== CHLRE_01g046652v5, tRNA-binding domain-containing protein, Chlamydomonas reinhardtii ==

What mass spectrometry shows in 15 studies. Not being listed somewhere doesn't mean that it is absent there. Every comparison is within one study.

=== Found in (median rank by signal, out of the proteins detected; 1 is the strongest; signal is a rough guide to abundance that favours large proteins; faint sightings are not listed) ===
cultured cells [rank 1200 of 2600 (13 studies, middle half 770 to 1400)]

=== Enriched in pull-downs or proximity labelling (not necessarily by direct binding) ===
HA-tagged uL5 pull-down (chloramphenicol) vs untagged control pull-down — anti-HA pull-downs from Chlamydomonas reinhardtii cells — quantified only in uL5 chloramphenicol (n=3)
uL5c-HA pull-down vs untagged control, both at 25 °C — anti-HA pull-downs of plastid ribosomes (uL5c-HA) from Chlamydomonas reinhardtii CC-1690 cells vs anti-HA pull-downs from Chlamydomonas reinhardtii CC-1690 cells without HA-tagged protein — quantified only in L5-HA 25C (n=3)